Proteins co-purifying with YFP-STAG2 (exon 32 included) versus mock GFP-Trap pull-down in human HCT116 cells

STAG2 (SA2) is the stromal antigen subunit of cohesin, the ring-shaped complex that organises chromosomes. STAG2 is alternatively spliced at exon 32, which encodes a basic stretch near its C-terminus. YFP-tagged STAG2 including this exon was expressed transiently for 40 hours in HCT116 colon cancer cells that carry the OsTIR1 auxin-degron component. It was captured from whole-cell lysates with GFP-binding nanobody beads and compared with the same beads incubated with lysate from untransfected cells.

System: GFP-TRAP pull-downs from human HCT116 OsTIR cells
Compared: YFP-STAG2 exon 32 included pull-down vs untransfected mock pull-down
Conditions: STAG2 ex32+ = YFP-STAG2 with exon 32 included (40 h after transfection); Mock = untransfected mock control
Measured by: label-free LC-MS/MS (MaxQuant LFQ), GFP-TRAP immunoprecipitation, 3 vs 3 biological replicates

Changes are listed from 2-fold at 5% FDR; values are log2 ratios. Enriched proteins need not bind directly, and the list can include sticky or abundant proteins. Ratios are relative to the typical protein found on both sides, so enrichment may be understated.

Of 134 proteins tested, 66 were enriched.

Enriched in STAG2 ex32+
gene	accession	name	log2_fold_change	replicates_agreeing
HSPA1A/HSPA1B	P0DMV8	Heat shock 70 kDa protein 1A	+4.7	3/3
RPL3	P39023	Large ribosomal subunit protein uL3	+3.8	2/2
PKM	P14618	Pyruvate kinase PKM	+3.7	3/3
UBC/UBB/RPS27A/…	P0CG48	Polyubiquitin-C	+3.6	2/2
HSPA5	P11021	Endoplasmic reticulum chaperone BiP	+3.5	3/3
RPS3	P23396	Small ribosomal subunit protein uS3	+3.3	3/3
HSPA8	P11142	Heat shock cognate 71 kDa protein	+2.8	3/3
NUMA1	Q14980	Nuclear mitotic apparatus protein 1	+2.7	2/2
MKI67	P46013	Proliferation marker protein Ki-67	+2.7	2/2
PHB2	Q99623	Prohibitin-2	+2.6	2/2
RPS6	P62753	Small ribosomal subunit protein eS6	+2.4	2/2
EIF4A1	P60842	Eukaryotic initiation factor 4A-I	+2.3	3/3
TUBA1B	P68363	Tubulin alpha-1B chain	+2.2	3/3
EEF1A1/EEF1A1P5	P68104	Elongation factor 1-alpha 1	+1.8	3/3
HNRNPU	Q00839	Heterogeneous nuclear ribonucleoprotein U	+1.7	3/3
NONO	Q15233	Non-POU domain-containing octamer-binding protein	+1.6	3/3
DDX24	Q9GZR7	ATP-dependent RNA helicase DDX24	+1.5	2/2
ANXA2/ANXA2P2	P07355	Annexin A2	+1.4	2/2
RPL4	P36578	Large ribosomal subunit protein uL4	+1.4	3/3
HSP90AB1	P08238	Heat shock protein HSP 90-beta	+1.3	3/3
RPS8	P62241	Small ribosomal subunit protein eS8	+1.1	3/3
TUBB4B	P68371	Tubulin beta-4B chain	+1.1	3/3

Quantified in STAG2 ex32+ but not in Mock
gene_name	protein_id	name	replicates_detected
STAG2	Q8N3U4	Cohesin subunit SA-2	3/3
RPS4X	P62701	Small ribosomal subunit protein eS4, X isoform	3/3
RPS2	P15880	Small ribosomal subunit protein uS5	3/3
RPL7	P18124	Large ribosomal subunit protein uL30	3/3
SLC25A5	P05141	ADP/ATP translocase 2	3/3
SMC3	Q9UQE7	Structural maintenance of chromosomes protein 3	3/3
RPS9	P46781	Small ribosomal subunit protein uS4	3/3
RPL28	P46779	Large ribosomal subunit protein eL28	3/3
RPL26/RPL26L1	P61254	Large ribosomal subunit protein uL24	3/3
SMC1A	Q14683	Structural maintenance of chromosomes protein 1A	3/3
VDAC2	P45880	Non-selective voltage-gated ion channel VDAC2	3/3
TCF25	Q9BQ70	Ribosome quality control complex subunit TCF25	3/3
DDX6	P26196	Probable ATP-dependent RNA helicase DDX6	3/3
SLC25A3	Q00325	Solute carrier family 25 member 3	3/3
RPL13A	P40429	Large ribosomal subunit protein uL13	3/3
RAD21	O60216	Double-strand-break repair protein rad21 homolog	3/3
RPL11	P62913	Large ribosomal subunit protein uL5	3/3
RPL13	P26373	Large ribosomal subunit protein eL13	3/3
RPS23	P62266	Small ribosomal subunit protein uS12	3/3
PCBP2/PCBP3	Q15366	Poly(rC)-binding protein 2	3/3
RPL6	Q02878	Large ribosomal subunit protein eL6	3/3
MAP4	P27816	Microtubule-associated protein 4	3/3
DDX47	Q9H0S4	Probable ATP-dependent RNA helicase DDX47	3/3
MYO1C	O00159	Unconventional myosin-Ic	3/3
PSMD3	O43242	26S proteasome non-ATPase regulatory subunit 3	3/3
RPL10A	P62906	Large ribosomal subunit protein uL1	3/3
TCP1	P17987	T-complex protein 1 subunit alpha	3/3
RPL10	P27635	Large ribosomal subunit protein uL16	3/3
RPL17	P18621	Large ribosomal subunit protein uL22	3/3
RPL27A	P46776	Large ribosomal subunit protein uL15	3/3
RPL19	P84098	Large ribosomal subunit protein eL19	3/3
SLC25A6/SLC25A4	P12236	ADP/ATP translocase 3	3/3
RPS7	P62081	Small ribosomal subunit protein eS7	3/3
TUBB3	Q13509	Tubulin beta-3 chain	3/3
PRPF6	O94906	Pre-mRNA-processing factor 6	3/3
AP2M1	Q96CW1	AP-2 complex subunit mu	3/3
COPG1	Q9Y678	Coatomer subunit gamma-1	3/3
ATAD3B	Q5T9A4	ATPase family AAA domain-containing protein 3B	3/3
RPS14	P62263	Small ribosomal subunit protein uS11	3/3
DDOST	P39656	Dolichyl-diphosphooligosaccharide--protein glycosyltransferase 48 kDa subunit	3/3
AP2A1	O95782	AP-2 complex subunit alpha-1	3/3
DNAJA1	P31689	DnaJ homolog subfamily A member 1	3/3
MYO1B	O43795	Unconventional myosin-Ib	3/3
SLC16A1	P53985	Monocarboxylate transporter 1	3/3

The cohesin core subunits SMC1A and SMC3 were detected only alongside the bait, showing that the tagged STAG2 was captured within cohesin complexes. Several RNA-binding proteins, including HNRNPU, NONO and DDX6, also rise with the bait. Heat-shock chaperones and ribosomal proteins lead the list, and tubulins also appear. Such proteins commonly co-purify with overexpressed tagged proteins, so their enrichment over mock alone does not prove a specific interaction.